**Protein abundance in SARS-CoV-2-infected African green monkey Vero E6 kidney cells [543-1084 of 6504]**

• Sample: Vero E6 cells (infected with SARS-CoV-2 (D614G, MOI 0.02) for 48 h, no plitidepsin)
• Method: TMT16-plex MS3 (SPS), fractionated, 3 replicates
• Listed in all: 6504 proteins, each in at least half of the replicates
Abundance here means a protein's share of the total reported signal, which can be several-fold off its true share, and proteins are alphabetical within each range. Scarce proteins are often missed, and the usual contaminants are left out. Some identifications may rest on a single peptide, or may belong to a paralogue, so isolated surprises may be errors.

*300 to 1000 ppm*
• AACS from Macaca fascicularis
• ACAD9
• ACSL1
• ACTB from Chlorocebus sabaeus
• ACTR3
• ALDH18A1
• ALDH7A1
• ALDH9A1
• AP2A2
• ARCN1
• ARF3/ARF1
• ARPC4
• ASS1
• ATXN10 from Macaca fascicularis
• ATXN2L
• BAG6
• BIRC6
• CALU
• CAPG
• CAPN1 from Macaca fascicularis
• CAPRIN1
• CD2AP
• CDC42
• CLINT1
• CORO1B from Pongo abelii
• CTNNB1
• CUL3
• DDX18
• DDX19A
• DDX6
• DEK
• DLD from Macaca fascicularis
• DNAJA2
• DNAJC13
• DNAJC8
• DOCK7
• DPYSL2
• DRG1
• DYNC2H1
• EHD1
• EIF2S3
• EIF3D
• EIF3E
• EML2
• EPS8 from Pongo abelii
• ESD
• FARSB
• FKBP3
• G3BP1
• GCLM
• GDI2
• GFAP
• GLG1
• HDGF
• HEATR1
• ILK
• IPO9
• IQGAP3
• ITGB3
• KHDRBS1
• KLC1
• LACTB2
• LAMB1
• LGALS1
• LRRC47
• LUC7L3
• MAP2K1
• MIF
• MTOR
• MVP
• NACA
• NCAPG
• NCAPH
• NME2
• NOP58 from Macaca fascicularis
• NSUN2
• NUFIP2
• NUP210
• PFAS
• PHB1
• POGLUT2
• POLR1A
• POR
• PPM1G
• PPP5C
• PRPF40A
• PSMD12
• PTPN13
• PUF60
• RAB35
• RBM17
• RCC1
• RCN1
• RDX
• RO60
• ROCK2
• RPL17
• RPL18
• RPL27
• RPL27A from Macaca fascicularis
• RPL35A
• RPN2
• RPS14
• RPS8
• RTN4
• SCP2
• SEC23IP
• SEPTIN9
• SHMT2
• SLC25A11
• SMARCA5
• SMARCC2
• SNRPB
• SNX6
• SRP9 from Macaca fascicularis
• SRRT from Pongo abelii
• SSRP1
• STARD13
• STRAP
• SUPT6H
• TFRC
• TNPO3
• TOMM70
• TP53BP2
• TXLNA
• UBA6
• UBE2O
• UBP5 from Pongo abelii
• UGGT1
• USO1
• VAPB
• VAT1
• VDAC3
• VPS35
• WDR82
• YLPM1

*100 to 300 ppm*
• ABCC2
• ABCC4
• ABCD3
• ABCF2
• ABR
• ACOX1
• ACSL3 from Pongo abelii
• ACSL4
• AGL
• AIMP1
• AK4 from Pongo abelii
• AKAP12
• AKAP9
• ALDH2
• ALPK2
• AMPD2
• ANP32B
• AP1G1
• AP2A1
• AP2B1
• AP3B1
• ARF4
• ARHGAP1
• ARHGAP29
• ARHGEF1
• ARID1A
• ASPH
• ASRGL1 from Macaca fascicularis
• ATL3
• ATP13A1
• ATP6V1B2
• ATP6V1C1
• ATXN2
• BAIAP2
• BAIAP2L1
• BCLAF1
• BLVRA
• BLVRB
• BOP1
• BPGM
• BTF3
• BUB3
• C1QBP from Chlorocebus sabaeus
• CA2
• CACYBP
• CAP2
• CAPZA2 from Chlorocebus sabaeus
• CARM1
• CARMIL1
• CASK
• CAVIN1
• CBX3
• CBX5
• CCAR1
• CDC5L
• CDK5
• CEP170
• CHCHD3
• CHORDC1 from Macaca fascicularis
• CLASP1
• CLIC4
• CLPB
• CLPX
• CMPK1
• CNBP
• COPS2
• COPS4
• COPS6
• CPOX
• CPSF1
• CRYAB
• CRYZ
• CSK
• CSNK1A1
• CSNK2A1
• CTCF
• CTH from Macaca fascicularis
• CUL4A
• CUL5
• CYFIP1
• DCTN2
• DDX27
• DDX42
• DDX47
• DGKA
• DHX30
• DIABLO
• DIS3
• DLG5
• DNAJB1
• DNAJC3
• DNAJC9
• DNMT1
• DOCK1
• DYNC1LI1
• ECHS1
• EDC4
• EDF1
• EEFSEC
• EIF2A
• EIF3F
• EIF3J from Pongo abelii
• EIF3K
• EIF5
• EIF5A
• ELOB
• EMC1
• EMD
• EPHB2
• ERAP1
• ERLIN2
• ERMP1
• ESYT2
• EXOC5
• FAM50A
• FDXR
• FERMT2
• FKBP10
• FKBP9
• FLOT1 from Macaca mulatta
• FLOT2
• FMNL2
• FUBP1
• FUBP3
• GALE
• GALK1
• GAPDH
• GAPVD1
• GBF1
• GCC2
• GGT1
• GNPDA1
• GOLGA3
• GOLIM4
• GPX4
• GRB2
• GRB7
• GRPEL1
• GSPT1
• GSTO1
• GTF3C4
• H6PD
• HECTD1
• HK1 from Pongo abelii
• HLTF
• HMGB2
• HMGB3
• HNRNPA0
• HOOK1
• HSD17B2
• HSD17B4
• HSPA2
• HSPA4L
• HTT
• IDH3A from Pongo abelii
• IDH3B from Macaca fascicularis
• INF2
• IVD from Pongo abelii
• JPT2
• KAT8
• KDM1A
• KIF11
• KIF13B
• KYAT3
• LARP1
• LIG3
• LIMS1
• LMCD1
• LRBA
• LRPAP1
• LSM2
• LSM6
• LTN1
• M from Severe acute respiratory syndrome coronavirus 2
• MACROH2A2
• MALT1
• MAP2K2
• MAPK1
• MAPRE3
• MARS1
• MDN1
• METAP2
• METTL3
• MIA3
• MICAL3
• MLEC
• MPRIP
• MRPL11
• MSI2
• MTA1
• MTA2
• MTHFD1
• MTHFD1L
• MTHFD2
• MYBBP1A
• MYG1
• MYH14
• MYL12A
• MYO18A
• MYO5A
• MYO5B
• NAA10
• NAA50
• NAT10
• NCAPD2
• NCBP1
• NCOR2
• NEK9
• NEMF
• NHERF1 from Macaca fascicularis
• NHLRC2
• NHSL3
• NKRF
• NOL11
• NOLC1
• NOMO1
• NOP2
• NPLOC4
• NSFL1C
• NUCB1
• NUCB2
• NUDT5
• NUP107
• NUP153
• NVL
• OARD1
• OCRL
• OGDH
• OLA1
• OPA1 from Pongo abelii
• OPLAH
• OSBPL3
• PABPC4
• PACSIN2
• PAFAH1B3
• PAICS
• PBRM1
• PC
• PCK2
• PCMT1 from Macaca fascicularis
• PCYOX1 from Macaca fascicularis
• PDAP1
• PDLIM7
• PEBP1 from Macaca fascicularis
• PELP1
• PFKFB2
• PFN2
• PHLDB1
• PHYHIPL
• PI4KA
• PICALM
• PLCB3
• PLOD3 from Pongo abelii
• PLRG1
• PLS1
• PLXNB2
• PNN from Pongo abelii
• PNP
• POLD1
• POLDIP3
• PPA2
• PPID
• PPIF
• PPIL3
• PPP6R3
• PRKAR1A
• PRKCA
• PRKCD
• PRKCSH
• PRPF4
• PSAT1
• PSMA4
• PSMA6
• PSMA7
• PSMB1
• PSMB3
• PSMD14
• PSMD6
• PSMD7
• PSME2
• PSME3
• PSME4
• PTER from Pongo abelii
• PTK2
• PTPN1
• PTPN23
• PUS7
• QDPR
• RAB11FIP5
• RAB1A
• RAB3GAP1
• RAB3GAP2
• RAI14
• RALA
• RALY
• RAP1GDS1
• RASA1
• RB1
• RB1CC1
• RBM39
• REEP5
• RFC2
• RFC3
• ROCK1
• RPA1
• RPL24
• RPL26
• RPL28
• RPS21
• RPS28
• RPS6KA1
• RPS6KA3
• RPTOR
• S100A10
• SART1
• SCRIB
• SDAD1
• SEC16A
• SEC63
• SEL1L
• SERPINE1
• SF1
• SF3A3
• SGTA
• SH3GL1
• SH3GLB2
• SIN3A
• SLC16A3
• SLC25A10
• SLC25A24
• SLK
• SLTM
• SMARCA4
• SMG1
• SMU1
• SNRPC
• SON
• SPAG1
• SPAG9
• SPATS2L
• SPTLC1
• SRI
• SRP68
• SRRM2
• SRSF6
• SRSF7
• SRSF9
• SSBP1
• SSR4
• SUCLG1
• SUGP2
• SWAP70
• TATDN1
• TBC1D9B
• TBRG4
• TCERG1
• TECR
• TFG
• THOP1
• TIMM44
• TJP2
• TLN2
• TMED10
• TMED2
• TMEM214
• TMOD3
• TMPO
• TNPO1
• TOMM40
• TOP2A
• TRA2B
• TRAPPC8
• TRIO
• TRIP10 from Pongo abelii
• TRIP11
• TRIP12
• TRRAP
• TSN
• TTLL12
• TUBB
• TUBGCP3
• TXNRD1
• U2SURP
• UBE2H
• UBE2K
• UBE2L3
• UBE2M
• UBR5
• UBTF
• UFD1
• UQCRC1
• UQCRFS1 from Theropithecus gelada
• USP39
• USP47
• VAPA
• VRK1
• WARS1 from Pongo abelii
• WASHC4
• WDR36
• XAB2
• XPO4
• XPO5
• XPOT
• YWHAG
• YWHAH
• ZC3H15